## panC Pantothenate synthetase in Staphylococcus aureus [Q2FV22]

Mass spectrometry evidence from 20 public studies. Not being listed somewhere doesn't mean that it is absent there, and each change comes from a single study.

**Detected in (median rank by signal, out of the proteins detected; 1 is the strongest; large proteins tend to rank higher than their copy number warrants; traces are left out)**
- cultured cells; #540 of 1400 (17 studies, middle half 470 to 760)

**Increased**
- Staphylococcus aureus NCTC 8325 cultures in stationary growth phase; 3.13 µM I16 vs DMSO, stationary phase: 1.7× (n=3)
- Staphylococcus aureus USA300 JE2 cultures in BHI broth; cefazolin (16 µg/mL) vs untreated: 2× (n=3)
- Staphylococcus aureus JE2 (MRSA) cultures grown on agar; growth in milk vs growth on BHI: 1.9× (n=5)
- Staphylococcus aureus JE2 (MRSA) cultures grown on agar; growth in milk vs growth on bovine serum: 2× (n=5)

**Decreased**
- Staphylococcus aureus NCTC8325 cultures in Mueller-Hinton broth; stationary phase vs exponential phase: 8× (n=4)
- S. aureus Newman cultured in TSB; crizotinib (0.5x MIC, 2 h) vs untreated: 1.6× (n=3)
- Staphylococcus aureus USA300 JE2 strains grown in Mueller-Hinton broth; monensin-resistant mutant 2 vs susceptible parent strain: 1.3× (n=2)
- cells of Staphylococcus aureus USA300 LAC grown in TSB; 6 h vs 3 h of growth: 1.7× (n=4)
- cells of Staphylococcus aureus USA300 LAC grown in TSB; 16 h vs 3 h of growth: 2.5× (n=4)

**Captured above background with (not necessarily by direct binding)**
- probe-labelled proteins enriched from live Staphylococcus aureus USA300 TnpdxS cells; PL11 probe enrichment vs DMSO: quantified only in PL11 (n=3)